== Danio rerio guk1a (Guanylate kinase) ==

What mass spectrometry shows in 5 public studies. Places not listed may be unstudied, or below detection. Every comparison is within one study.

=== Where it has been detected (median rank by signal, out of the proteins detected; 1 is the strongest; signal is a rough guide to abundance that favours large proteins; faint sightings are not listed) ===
eye — #980 of 2700 (1 study)
atrium — #1800 of 5300 (1 study)
ventricle — #2500 of 5000 (1 study)
liver — #3100 of 5200 (1 study)
PAC2 cells — #3700 of 6400 (1 study)
larval trunk — #4600 of 6800 (1 study)